**Mycolicibacterium smegmatis ftsZ Cell division protein FtsZ**

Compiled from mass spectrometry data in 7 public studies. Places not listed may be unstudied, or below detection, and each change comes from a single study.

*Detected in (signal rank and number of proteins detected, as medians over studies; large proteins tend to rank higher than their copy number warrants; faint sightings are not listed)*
cultured cells: #360 of 3200 (6 studies, 180 to 510)

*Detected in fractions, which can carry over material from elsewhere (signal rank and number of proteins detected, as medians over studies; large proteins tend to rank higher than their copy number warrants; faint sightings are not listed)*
cultured cells, ribosomes: #370 of 3100 (1 study)
cultured cells, soluble fraction: #410 of 1600 (1 study)